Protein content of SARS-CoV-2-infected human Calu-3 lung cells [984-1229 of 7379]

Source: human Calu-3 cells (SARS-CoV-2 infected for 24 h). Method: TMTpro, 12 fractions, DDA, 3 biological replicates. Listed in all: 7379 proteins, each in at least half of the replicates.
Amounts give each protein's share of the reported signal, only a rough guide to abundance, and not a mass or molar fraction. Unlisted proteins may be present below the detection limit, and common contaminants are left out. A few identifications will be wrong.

{"rank": 984, "gene": "ZC3HAV1", "name": "Zinc finger CCCH-type antiviral protein 1", "abundance (ppm)": 210}
{"rank": 985, "gene": "EIF3G", "name": "Eukaryotic translation initiation factor 3 subunit G", "abundance (ppm)": 210}
{"rank": 986, "gene": "CEBPZ", "name": "CCAAT/enhancer-binding protein zeta", "abundance (ppm)": 210}
{"rank": 987, "gene": "RPL22", "name": "Large ribosomal subunit protein eL22", "abundance (ppm)": 210}
{"rank": 988, "gene": "PAFAH1B1", "name": "Platelet-activating factor acetylhydrolase IB subunit beta", "abundance (ppm)": 210}
{"rank": 989, "gene": "MAGOH", "name": "Protein mago nashi homolog", "abundance (ppm)": 210}
{"rank": 990, "gene": "MRTO4", "name": "mRNA turnover protein 4 homolog", "abundance (ppm)": 210}
{"rank": 991, "gene": "MDN1", "name": "Midasin", "abundance (ppm)": 210}
{"rank": 992, "gene": "UTP20", "name": "Small subunit processome component 20 homolog", "abundance (ppm)": 210}
{"rank": 993, "gene": "MCTS1", "name": "Malignant T-cell-amplified sequence 1", "abundance (ppm)": 210}
{"rank": 994, "gene": "PSMD7", "name": "26S proteasome non-ATPase regulatory subunit 7", "abundance (ppm)": 210}
{"rank": 995, "gene": "CLUH", "name": "Clustered mitochondria protein homolog", "abundance (ppm)": 210}
{"rank": 996, "gene": "DHX36", "name": "ATP-dependent DNA/RNA helicase DHX36", "abundance (ppm)": 210}
{"rank": 997, "gene": "GNS", "name": "N-acetylglucosamine-6-sulfatase", "abundance (ppm)": 210}
{"rank": 998, "gene": "SRRM2", "name": "Serine/arginine repetitive matrix protein 2", "abundance (ppm)": 210}
{"rank": 999, "gene": "TXNL1", "name": "Thioredoxin-like protein 1", "abundance (ppm)": 210}
{"rank": 1000, "gene": "PDS5A", "name": "Sister chromatid cohesion protein PDS5 homolog A", "abundance (ppm)": 210}
{"rank": 1001, "gene": "TOMM34", "name": "Mitochondrial import receptor subunit TOM34", "abundance (ppm)": 210}
{"rank": 1002, "gene": "PFDN2", "name": "Prefoldin subunit 2", "abundance (ppm)": 210}
{"rank": 1003, "gene": "HINT1", "name": "Adenosine 5'-monophosphoramidase HINT1", "abundance (ppm)": 210}
{"rank": 1004, "gene": "EGFR", "name": "Epidermal growth factor receptor", "abundance (ppm)": 210}
{"rank": 1005, "gene": "TNPO1", "name": "Transportin-1", "abundance (ppm)": 210}
{"rank": 1006, "gene": "SEC63", "name": "Translocation protein SEC63 homolog", "abundance (ppm)": 210}
{"rank": 1007, "gene": "SNRPB", "name": "Small nuclear ribonucleoprotein-associated proteins B and B'", "abundance (ppm)": 210}
{"rank": 1008, "gene": "USP10", "name": "Ubiquitin carboxyl-terminal hydrolase 10", "abundance (ppm)": 210}
{"rank": 1009, "gene": "PML", "name": "Protein PML", "abundance (ppm)": 210}
{"rank": 1010, "gene": "VPS13C", "name": "Intermembrane lipid transfer protein VPS13C", "abundance (ppm)": 210}
{"rank": 1011, "gene": "UMPS", "name": "Uridine 5'-monophosphate synthase", "abundance (ppm)": 200}
{"rank": 1012, "gene": "SEC24C", "name": "Protein transport protein Sec24C", "abundance (ppm)": 200}
{"rank": 1013, "gene": "TARDBP", "name": "TAR DNA-binding protein 43", "abundance (ppm)": 200}
{"rank": 1014, "gene": "RAB18", "name": "Ras-related protein Rab-18", "abundance (ppm)": 200}
{"rank": 1015, "gene": "SMCHD1", "name": "Structural maintenance of chromosomes flexible hinge domain-containing protein 1", "abundance (ppm)": 200}
{"rank": 1016, "gene": "APRT", "name": "Adenine phosphoribosyltransferase", "abundance (ppm)": 200}
{"rank": 1017, "gene": "SCRIB", "name": "Protein scribble homolog", "abundance (ppm)": 200}
{"rank": 1018, "gene": "ARHGAP1", "name": "Rho GTPase-activating protein 1", "abundance (ppm)": 200}
{"rank": 1019, "gene": "FTSJ3", "name": "pre-rRNA 2'-O-ribose RNA methyltransferase FTSJ3", "abundance (ppm)": 200}
{"rank": 1020, "gene": "DNAJC10", "name": "DnaJ homolog subfamily C member 10", "abundance (ppm)": 200}
{"rank": 1021, "gene": "NAA15", "name": "N-alpha-acetyltransferase 15, NatA auxiliary subunit", "abundance (ppm)": 200}
{"rank": 1022, "gene": "LEMD3", "name": "Inner nuclear membrane protein Man1", "abundance (ppm)": 200}
{"rank": 1023, "gene": "TRIM25", "name": "E3 ubiquitin/ISG15 ligase TRIM25", "abundance (ppm)": 200}
{"rank": 1024, "gene": "SAP18", "name": "Histone deacetylase complex subunit SAP18", "abundance (ppm)": 200}
{"rank": 1025, "gene": "RO60", "name": "RNA-binding protein RO60", "abundance (ppm)": 200}
{"rank": 1026, "gene": "MTCH2", "name": "Mitochondrial carrier homolog 2", "abundance (ppm)": 200}
{"rank": 1027, "gene": "GPRC5A", "name": "Retinoic acid-induced protein 3", "abundance (ppm)": 200}
{"rank": 1028, "gene": "ADAM10", "name": "Disintegrin and metalloproteinase domain-containing protein 10", "abundance (ppm)": 200}
{"rank": 1029, "gene": "DHX30", "name": "ATP-dependent RNA helicase DHX30", "abundance (ppm)": 200}
{"rank": 1030, "gene": "APOL2", "name": "Apolipoprotein L2", "abundance (ppm)": 200}
{"rank": 1031, "gene": "TTLL12", "name": "Tubulin--tyrosine ligase-like protein 12", "abundance (ppm)": 200}
{"rank": 1032, "gene": "SF1", "name": "Splicing factor 1", "abundance (ppm)": 200}
{"rank": 1033, "gene": "TXLNA", "name": "Alpha-taxilin", "abundance (ppm)": 200}
{"rank": 1034, "gene": "DDX24", "name": "ATP-dependent RNA helicase DDX24", "abundance (ppm)": 200}
{"rank": 1035, "gene": "MCCC1", "name": "Methylcrotonoyl-CoA carboxylase subunit alpha, mitochondrial", "abundance (ppm)": 200}
{"rank": 1036, "gene": "SLTM", "name": "SAFB-like transcription modulator", "abundance (ppm)": 200}
{"rank": 1037, "gene": "TPM3", "name": "Tropomyosin alpha-3 chain", "abundance (ppm)": 200}
{"rank": 1038, "gene": "NCKAP1", "name": "Nck-associated protein 1", "abundance (ppm)": 200}
{"rank": 1039, "gene": "AP3B1", "name": "AP-3 complex subunit beta-1", "abundance (ppm)": 200}
{"rank": 1040, "gene": "MTA2", "name": "Metastasis-associated protein MTA2", "abundance (ppm)": 200}
{"rank": 1041, "gene": "EIF4A2", "name": "Eukaryotic initiation factor 4A-II", "abundance (ppm)": 200}
{"rank": 1042, "gene": "AKR1B10", "name": "Aldo-keto reductase family 1 member B10", "abundance (ppm)": 200}
{"rank": 1043, "gene": "UBE2M", "name": "NEDD8-conjugating enzyme Ubc12", "abundance (ppm)": 200}
{"rank": 1044, "gene": "ELOB", "name": "Elongin-B", "abundance (ppm)": 200}
{"rank": 1045, "gene": "RNF213", "name": "E3 ubiquitin-protein ligase RNF213", "abundance (ppm)": 200}
{"rank": 1046, "gene": "DCXR", "name": "L-xylulose reductase", "abundance (ppm)": 200}
{"rank": 1047, "gene": "XPO7", "name": "Exportin-7", "abundance (ppm)": 200}
{"rank": 1048, "gene": "GEMIN5", "name": "Gem-associated protein 5", "abundance (ppm)": 200}
{"rank": 1049, "gene": "PSMB7", "name": "Proteasome subunit beta type-7", "abundance (ppm)": 200}
{"rank": 1050, "gene": "PAK2", "name": "Serine/threonine-protein kinase PAK 2", "abundance (ppm)": 190}
{"rank": 1051, "gene": "PRXL2A", "name": "Peroxiredoxin-like 2A", "abundance (ppm)": 190}
{"rank": 1052, "gene": "CISD2", "name": "CDGSH iron-sulfur domain-containing protein 2", "abundance (ppm)": 190}
{"rank": 1053, "gene": "PPP5C", "name": "Serine/threonine-protein phosphatase 5", "abundance (ppm)": 190}
{"rank": 1054, "gene": "NSFL1C", "name": "NSFL1 cofactor p47", "abundance (ppm)": 190}
{"rank": 1055, "gene": "THOC1", "name": "THO complex subunit 1", "abundance (ppm)": 190}
{"rank": 1056, "gene": "HIBCH", "name": "3-hydroxyisobutyryl-CoA hydrolase, mitochondrial", "abundance (ppm)": 190}
{"rank": 1057, "gene": "RDX", "name": "Radixin", "abundance (ppm)": 190}
{"rank": 1058, "gene": "YLPM1", "name": "YLP motif-containing protein 1", "abundance (ppm)": 190}
{"rank": 1059, "gene": "RPL29", "name": "Large ribosomal subunit protein eL29", "abundance (ppm)": 190}
{"rank": 1060, "gene": "TPM1", "name": "Tropomyosin alpha-1 chain", "abundance (ppm)": 190}
{"rank": 1061, "gene": "LAMA5", "name": "Laminin subunit alpha-5", "abundance (ppm)": 190}
{"rank": 1062, "gene": "PDXDC1", "name": "Pyridoxal-dependent decarboxylase domain-containing protein 1", "abundance (ppm)": 190}
{"rank": 1063, "gene": "CHORDC1", "name": "Cysteine and histidine-rich domain-containing protein 1", "abundance (ppm)": 190}
{"rank": 1064, "gene": "NUP153", "name": "Nuclear pore complex protein Nup153", "abundance (ppm)": 190}
{"rank": 1065, "gene": "CLTB", "name": "Clathrin light chain B", "abundance (ppm)": 190}
{"rank": 1066, "gene": "NIBAN2", "name": "Protein Niban 2", "abundance (ppm)": 190}
{"rank": 1067, "gene": "FANCI", "name": "Fanconi anemia group I protein", "abundance (ppm)": 190}
{"rank": 1068, "gene": "IPO9", "name": "Importin-9", "abundance (ppm)": 190}
{"rank": 1069, "gene": "RBM28", "name": "RNA-binding protein 28", "abundance (ppm)": 190}
{"rank": 1070, "gene": "CD63", "name": "CD63 antigen", "abundance (ppm)": 190}
{"rank": 1071, "gene": "MRPL39", "name": "Large ribosomal subunit protein mL39", "abundance (ppm)": 190}
{"rank": 1072, "gene": "PIP4K2C", "name": "Phosphatidylinositol 5-phosphate 4-kinase type-2 gamma", "abundance (ppm)": 190}
{"rank": 1073, "gene": "ACO1", "name": "Cytoplasmic aconitate hydratase", "abundance (ppm)": 190}
{"rank": 1074, "gene": "SEC22B", "name": "Vesicle-trafficking protein SEC22b", "abundance (ppm)": 190}
{"rank": 1075, "gene": "NUP85", "name": "Nuclear pore complex protein Nup85", "abundance (ppm)": 190}
{"rank": 1076, "gene": "RPS20", "name": "Small ribosomal subunit protein uS10", "abundance (ppm)": 190}
{"rank": 1077, "gene": "MRPL19", "name": "Large ribosomal subunit protein bL19m", "abundance (ppm)": 190}
{"rank": 1078, "gene": "GNL3", "name": "Guanine nucleotide-binding protein-like 3", "abundance (ppm)": 190}
{"rank": 1079, "gene": "PSMD8", "name": "26S proteasome non-ATPase regulatory subunit 8", "abundance (ppm)": 190}
{"rank": 1080, "gene": "PDHX", "name": "Pyruvate dehydrogenase protein X component, mitochondrial", "abundance (ppm)": 190}
{"rank": 1081, "gene": "DHCR7", "name": "7-dehydrocholesterol reductase", "abundance (ppm)": 190}
{"rank": 1082, "gene": "TMEM214", "name": "Transmembrane protein 214", "abundance (ppm)": 190}
{"rank": 1083, "gene": "ZC3H15", "name": "Zinc finger CCCH domain-containing protein 15", "abundance (ppm)": 190}
{"rank": 1084, "gene": "SERPINB1", "name": "Leukocyte elastase inhibitor", "abundance (ppm)": 190}
{"rank": 1085, "gene": "FARSA", "name": "Phenylalanine--tRNA ligase alpha subunit", "abundance (ppm)": 180}
{"rank": 1086, "gene": "IDH3B", "name": "Isocitrate dehydrogenase [NAD] subunit beta, mitochondrial", "abundance (ppm)": 180}
{"rank": 1087, "gene": "NUP107", "name": "Nuclear pore complex protein Nup107", "abundance (ppm)": 180}
{"rank": 1088, "gene": "NUP155", "name": "Nuclear pore complex protein Nup155", "abundance (ppm)": 180}
{"rank": 1089, "gene": "BAG2", "name": "BAG family molecular chaperone regulator 2", "abundance (ppm)": 180}
{"rank": 1090, "gene": "RNPEP", "name": "Aminopeptidase B", "abundance (ppm)": 180}
{"rank": 1091, "gene": "H1-10", "name": "Histone H1.10", "abundance (ppm)": 180}
{"rank": 1092, "gene": "ACSL5", "name": "Long-chain-fatty-acid--CoA ligase 5", "abundance (ppm)": 180}
{"rank": 1093, "gene": "HNRNPH2", "name": "Heterogeneous nuclear ribonucleoprotein H2", "abundance (ppm)": 180}
{"rank": 1094, "gene": "GNAS", "name": "Guanine nucleotide-binding protein G(s) subunit alpha isoforms short", "abundance (ppm)": 180}
{"rank": 1095, "gene": "SNX2", "name": "Sorting nexin-2", "abundance (ppm)": 180}
{"rank": 1096, "gene": "PABPC4", "name": "Polyadenylate-binding protein 4", "abundance (ppm)": 180}
{"rank": 1097, "gene": "ARFGAP1", "name": "ADP-ribosylation factor GTPase-activating protein 1", "abundance (ppm)": 180}
{"rank": 1098, "gene": "CUL1", "name": "Cullin-1", "abundance (ppm)": 180}
{"rank": 1099, "gene": "HIBADH", "name": "3-hydroxyisobutyrate dehydrogenase, mitochondrial", "abundance (ppm)": 180}
{"rank": 1100, "gene": "GGH", "name": "Gamma-glutamyl hydrolase", "abundance (ppm)": 180}
{"rank": 1101, "gene": "TNKS1BP1", "name": "182 kDa tankyrase-1-binding protein", "abundance (ppm)": 180}
{"rank": 1102, "gene": "AK4", "name": "Adenylate kinase 4, mitochondrial", "abundance (ppm)": 180}
{"rank": 1103, "gene": "WDR36", "name": "WD repeat-containing protein 36", "abundance (ppm)": 180}
{"rank": 1104, "gene": "SVIL", "name": "Supervillin", "abundance (ppm)": 180}
{"rank": 1105, "gene": "SLC25A10", "name": "Mitochondrial dicarboxylate carrier", "abundance (ppm)": 180}
{"rank": 1106, "gene": "LRPAP1", "name": "Alpha-2-macroglobulin receptor-associated protein", "abundance (ppm)": 180}
{"rank": 1107, "gene": "SH3KBP1", "name": "SH3 domain-containing kinase-binding protein 1", "abundance (ppm)": 180}
{"rank": 1108, "gene": "EIF3E", "name": "Eukaryotic translation initiation factor 3 subunit E", "abundance (ppm)": 180}
{"rank": 1109, "gene": "KIAA1217", "name": "Sickle tail protein homolog", "abundance (ppm)": 180}
{"rank": 1110, "gene": "ARHGAP18", "name": "Rho GTPase-activating protein 18", "abundance (ppm)": 180}
{"rank": 1111, "gene": "PDLIM5", "name": "PDZ and LIM domain protein 5", "abundance (ppm)": 180}
{"rank": 1112, "gene": "ALDH4A1", "name": "Delta-1-pyrroline-5-carboxylate dehydrogenase, mitochondrial", "abundance (ppm)": 180}
{"rank": 1113, "gene": "PRRC1", "name": "Protein PRRC1", "abundance (ppm)": 180}
{"rank": 1114, "gene": "ATP1B3", "name": "Sodium/potassium-transporting ATPase subunit beta-3", "abundance (ppm)": 180}
{"rank": 1115, "gene": "HDHD5", "name": "Haloacid dehalogenase-like hydrolase domain-containing 5", "abundance (ppm)": 180}
{"rank": 1116, "gene": "ADK", "name": "Adenosine kinase", "abundance (ppm)": 180}
{"rank": 1117, "gene": "PRRC2C", "name": "Protein PRRC2C", "abundance (ppm)": 180}
{"rank": 1118, "gene": "AP2A2", "name": "AP-2 complex subunit alpha-2", "abundance (ppm)": 180}
{"rank": 1119, "gene": "CCAR1", "name": "Cell division cycle and apoptosis regulator protein 1", "abundance (ppm)": 180}
{"rank": 1120, "gene": "SRP14", "name": "Signal recognition particle 14 kDa protein", "abundance (ppm)": 180}
{"rank": 1121, "gene": "DNMT1", "name": "DNA (cytosine-5)-methyltransferase 1", "abundance (ppm)": 180}
{"rank": 1122, "gene": "NUP160", "name": "Nuclear pore complex protein Nup160", "abundance (ppm)": 180}
{"rank": 1123, "gene": "PLSCR1", "name": "Phospholipid scramblase 1", "abundance (ppm)": 180}
{"rank": 1124, "gene": "SEC23A", "name": "Protein transport protein Sec23A", "abundance (ppm)": 180}
{"rank": 1125, "gene": "PSMB6", "name": "Proteasome subunit beta type-6", "abundance (ppm)": 180}
{"rank": 1126, "gene": "SPAG9", "name": "C-Jun-amino-terminal kinase-interacting protein 4", "abundance (ppm)": 180}
{"rank": 1127, "gene": "RPS24", "name": "Small ribosomal subunit protein eS24", "abundance (ppm)": 180}
{"rank": 1128, "gene": "RAE1", "name": "mRNA export factor RAE1", "abundance (ppm)": 180}
{"rank": 1129, "gene": "TACSTD2", "name": "Tumor-associated calcium signal transducer 2", "abundance (ppm)": 180}
{"rank": 1130, "gene": "AK3", "name": "GTP:AMP phosphotransferase AK3, mitochondrial", "abundance (ppm)": 180}
{"rank": 1131, "gene": "PSMB5", "name": "Proteasome subunit beta type-5", "abundance (ppm)": 180}
{"rank": 1132, "gene": "SAMM50", "name": "Sorting and assembly machinery component 50 homolog", "abundance (ppm)": 180}
{"rank": 1133, "gene": "LSS", "name": "Lanosterol synthase", "abundance (ppm)": 180}
{"rank": 1134, "gene": "BOP1", "name": "Ribosome biogenesis protein BOP1", "abundance (ppm)": 180}
{"rank": 1135, "gene": "GOLGA3", "name": "Golgin subfamily A member 3", "abundance (ppm)": 180}
{"rank": 1136, "gene": "SNW1", "name": "SNW domain-containing protein 1", "abundance (ppm)": 180}
{"rank": 1137, "gene": "TWF1", "name": "Twinfilin-1", "abundance (ppm)": 180}
{"rank": 1138, "gene": "ARPC1A", "name": "Actin-related protein 2/3 complex subunit 1A", "abundance (ppm)": 180}
{"rank": 1139, "gene": "H2AZ2", "name": "Histone H2A.V", "abundance (ppm)": 180}
{"rank": 1140, "gene": "NCLN", "name": "BOS complex subunit NCLN", "abundance (ppm)": 180}
{"rank": 1141, "gene": "ATP6V0D1", "name": "V-type proton ATPase subunit d 1", "abundance (ppm)": 170}
{"rank": 1142, "gene": "NPLOC4", "name": "Nuclear protein localization protein 4 homolog", "abundance (ppm)": 170}
{"rank": 1143, "gene": "ALDH6A1", "name": "Methylmalonate-semialdehyde/malonate-semialdehyde dehydrogenase [acylating], mitochondrial", "abundance (ppm)": 170}
{"rank": 1144, "gene": "PCMT1", "name": "Protein-L-isoaspartate(D-aspartate) O-methyltransferase", "abundance (ppm)": 170}
{"rank": 1145, "gene": "YARS2", "name": "Tyrosine--tRNA ligase, mitochondrial", "abundance (ppm)": 170}
{"rank": 1146, "gene": "PSMD14", "name": "26S proteasome non-ATPase regulatory subunit 14", "abundance (ppm)": 170}
{"rank": 1147, "gene": "ERLIN1", "name": "Erlin-1", "abundance (ppm)": 170}
{"rank": 1148, "gene": "GOT1", "name": "Aspartate aminotransferase, cytoplasmic", "abundance (ppm)": 170}
{"rank": 1149, "gene": "PRPF4", "name": "U4/U6 small nuclear ribonucleoprotein Prp4", "abundance (ppm)": 170}
{"rank": 1150, "gene": "MBOAT7", "name": "Membrane-bound acylglycerophosphatidylinositol O-acyltransferase MBOAT7", "abundance (ppm)": 170}
{"rank": 1151, "gene": "DDT", "name": "D-dopachrome decarboxylase", "abundance (ppm)": 170}
{"rank": 1152, "gene": "SEPTIN2", "name": "Septin-2", "abundance (ppm)": 170}
{"rank": 1153, "gene": "MTDH", "name": "Protein LYRIC", "abundance (ppm)": 170}
{"rank": 1154, "gene": "ALCAM", "name": "CD166 antigen", "abundance (ppm)": 170}
{"rank": 1155, "gene": "NDUFS2", "name": "NADH dehydrogenase [ubiquinone] iron-sulfur protein 2, mitochondrial", "abundance (ppm)": 170}
{"rank": 1156, "gene": "NCAPD2", "name": "Condensin complex subunit 1", "abundance (ppm)": 170}
{"rank": 1157, "gene": "ELOC", "name": "Elongin-C", "abundance (ppm)": 170}
{"rank": 1158, "gene": "CLMN", "name": "Calmin", "abundance (ppm)": 170}
{"rank": 1159, "gene": "CSNK2A1", "name": "Casein kinase II subunit alpha", "abundance (ppm)": 170}
{"rank": 1160, "gene": "P4HA1", "name": "Prolyl 4-hydroxylase subunit alpha-1", "abundance (ppm)": 170}
{"rank": 1161, "gene": "RPL37A", "name": "Large ribosomal subunit protein eL43", "abundance (ppm)": 170}
{"rank": 1162, "gene": "RPS23", "name": "Small ribosomal subunit protein uS12", "abundance (ppm)": 170}
{"rank": 1163, "gene": "SACM1L", "name": "Phosphatidylinositol-3-phosphatase SAC1", "abundance (ppm)": 170}
{"rank": 1164, "gene": "BAIAP2", "name": "BAR/IMD domain-containing adapter protein 2", "abundance (ppm)": 170}
{"rank": 1165, "gene": "H1-0", "name": "Histone H1.0", "abundance (ppm)": 170}
{"rank": 1166, "gene": "NAP1L1", "name": "Nucleosome assembly protein 1-like 1", "abundance (ppm)": 170}
{"rank": 1167, "gene": "LUC7L2", "name": "Putative RNA-binding protein Luc7-like 2", "abundance (ppm)": 170}
{"rank": 1168, "gene": "MAN2A1", "name": "Alpha-mannosidase 2", "abundance (ppm)": 170}
{"rank": 1169, "gene": "TPD52", "name": "Tumor protein D52", "abundance (ppm)": 170}
{"rank": 1170, "gene": "SRP68", "name": "Signal recognition particle subunit SRP68", "abundance (ppm)": 170}
{"rank": 1171, "gene": "PRMT5", "name": "Protein arginine N-methyltransferase 5", "abundance (ppm)": 170}
{"rank": 1172, "gene": "MRPS27", "name": "Small ribosomal subunit protein mS27", "abundance (ppm)": 170}
{"rank": 1173, "gene": "HMGN2", "name": "Non-histone chromosomal protein HMG-17", "abundance (ppm)": 170}
{"rank": 1174, "gene": "MAIP1", "name": "m-AAA protease-interacting protein 1, mitochondrial", "abundance (ppm)": 170}
{"rank": 1175, "gene": "TOMM20", "name": "Mitochondrial import receptor subunit TOM20 homolog", "abundance (ppm)": 170}
{"rank": 1176, "gene": "FKBP9", "name": "Peptidyl-prolyl cis-trans isomerase FKBP9", "abundance (ppm)": 170}
{"rank": 1177, "gene": "POLR2A", "name": "DNA-directed RNA polymerase II subunit RPB1", "abundance (ppm)": 170}
{"rank": 1178, "gene": "DDX54", "name": "ATP-dependent RNA helicase DDX54", "abundance (ppm)": 170}
{"rank": 1179, "gene": "PC", "name": "Pyruvate carboxylase, mitochondrial", "abundance (ppm)": 170}
{"rank": 1180, "gene": "RIF1", "name": "Telomere-associated protein RIF1", "abundance (ppm)": 170}
{"rank": 1181, "gene": "NACA", "name": "Nascent polypeptide-associated complex subunit alpha", "abundance (ppm)": 170}
{"rank": 1182, "gene": "FAF2", "name": "FAS-associated factor 2", "abundance (ppm)": 170}
{"rank": 1183, "gene": "CDK1", "name": "Cyclin-dependent kinase 1", "abundance (ppm)": 170}
{"rank": 1184, "gene": "LUC7L3", "name": "Luc7-like protein 3", "abundance (ppm)": 170}
{"rank": 1185, "gene": "VPS26A", "name": "Vacuolar protein sorting-associated protein 26A", "abundance (ppm)": 170}
{"rank": 1186, "gene": "GSTK1", "name": "Glutathione S-transferase kappa 1", "abundance (ppm)": 170}
{"rank": 1187, "gene": "PURB", "name": "Transcriptional regulator protein Pur-beta", "abundance (ppm)": 170}
{"rank": 1188, "gene": "KPNA2", "name": "Importin subunit alpha-1", "abundance (ppm)": 170}
{"rank": 1189, "gene": "POFUT1", "name": "GDP-fucose protein O-fucosyltransferase 1", "abundance (ppm)": 170}
{"rank": 1190, "gene": "CTNNBL1", "name": "Beta-catenin-like protein 1", "abundance (ppm)": 170}
{"rank": 1191, "gene": "ALDH1B1", "name": "Aldehyde dehydrogenase X, mitochondrial", "abundance (ppm)": 170}
{"rank": 1192, "gene": "CHERP", "name": "Calcium homeostasis endoplasmic reticulum protein", "abundance (ppm)": 170}
{"rank": 1193, "gene": "CA2", "name": "Carbonic anhydrase 2", "abundance (ppm)": 170}
{"rank": 1194, "gene": "CTR9", "name": "RNA polymerase-associated protein CTR9 homolog", "abundance (ppm)": 170}
{"rank": 1195, "gene": "AKR1C3", "name": "Aldo-keto reductase family 1 member C3", "abundance (ppm)": 170}
{"rank": 1196, "gene": "EIF3M", "name": "Eukaryotic translation initiation factor 3 subunit M", "abundance (ppm)": 170}
{"rank": 1197, "gene": "NIT2", "name": "Omega-amidase NIT2", "abundance (ppm)": 170}
{"rank": 1198, "gene": "THOC2", "name": "THO complex subunit 2", "abundance (ppm)": 170}
{"rank": 1199, "gene": "GBA1", "name": "Lysosomal acid glucosylceramidase", "abundance (ppm)": 170}
{"rank": 1200, "gene": "SYAP1", "name": "Synapse-associated protein 1", "abundance (ppm)": 170}
{"rank": 1201, "gene": "MRPL44", "name": "Large ribosomal subunit protein mL44", "abundance (ppm)": 170}
{"rank": 1202, "gene": "NDUFA9", "name": "NADH dehydrogenase [ubiquinone] 1 alpha subcomplex subunit 9, mitochondrial", "abundance (ppm)": 170}
{"rank": 1203, "gene": "UTP14A", "name": "U3 small nucleolar RNA-associated protein 14 homolog A", "abundance (ppm)": 170}
{"rank": 1204, "gene": "TBL2", "name": "Transducin beta-like protein 2", "abundance (ppm)": 160}
{"rank": 1205, "gene": "HPRT1", "name": "Hypoxanthine-guanine phosphoribosyltransferase", "abundance (ppm)": 160}
{"rank": 1206, "gene": "STIM1", "name": "Stromal interaction molecule 1", "abundance (ppm)": 160}
{"rank": 1207, "gene": "YKT6", "name": "Synaptobrevin homolog YKT6", "abundance (ppm)": 160}
{"rank": 1208, "gene": "CTSA", "name": "Lysosomal protective protein", "abundance (ppm)": 160}
{"rank": 1209, "gene": "DYNC1LI2", "name": "Cytoplasmic dynein 1 light intermediate chain 2", "abundance (ppm)": 160}
{"rank": 1210, "gene": "RTRAF", "name": "RNA transcription, translation and transport factor protein", "abundance (ppm)": 160}
{"rank": 1211, "gene": "ACOT1", "name": "Acyl-coenzyme A thioesterase 1", "abundance (ppm)": 160}
{"rank": 1212, "gene": "ZNF638", "name": "Zinc finger protein 638", "abundance (ppm)": 160}
{"rank": 1213, "gene": "CSTB", "name": "Cystatin-B", "abundance (ppm)": 160}
{"rank": 1214, "gene": "TPX2", "name": "Targeting protein for Xklp2", "abundance (ppm)": 160}
{"rank": 1215, "gene": "EIF3K", "name": "Eukaryotic translation initiation factor 3 subunit K", "abundance (ppm)": 160}
{"rank": 1216, "gene": "VRK1", "name": "Serine/threonine-protein kinase VRK1", "abundance (ppm)": 160}
{"rank": 1217, "gene": "PPP1R12A", "name": "Protein phosphatase 1 regulatory subunit 12A", "abundance (ppm)": 160}
{"rank": 1218, "gene": "NAPA", "name": "Alpha-soluble NSF attachment protein", "abundance (ppm)": 160}
{"rank": 1219, "gene": "CBX1", "name": "Chromobox protein homolog 1", "abundance (ppm)": 160}
{"rank": 1220, "gene": "GLDC", "name": "Glycine dehydrogenase (decarboxylating), mitochondrial", "abundance (ppm)": 160}
{"rank": 1221, "gene": "MMUT", "name": "Methylmalonyl-CoA mutase, mitochondrial", "abundance (ppm)": 160}
{"rank": 1222, "gene": "ACSF2", "name": "Medium-chain acyl-CoA ligase ACSF2, mitochondrial", "abundance (ppm)": 160}
{"rank": 1223, "gene": "SF3A2", "name": "Splicing factor 3A subunit 2", "abundance (ppm)": 160}
{"rank": 1224, "gene": "DDX42", "name": "ATP-dependent RNA helicase DDX42", "abundance (ppm)": 160}
{"rank": 1225, "gene": "UBE2I", "name": "SUMO-conjugating enzyme UBC9", "abundance (ppm)": 160}
{"rank": 1226, "gene": "METAP2", "name": "Methionine aminopeptidase 2", "abundance (ppm)": 160}
{"rank": 1227, "gene": "NDUFS3", "name": "NADH dehydrogenase [ubiquinone] iron-sulfur protein 3, mitochondrial", "abundance (ppm)": 160}
{"rank": 1228, "gene": "TAF15", "name": "TATA-binding protein-associated factor 2N", "abundance (ppm)": 160}
{"rank": 1229, "gene": "EFHD2", "name": "EF-hand domain-containing protein D2", "abundance (ppm)": 160}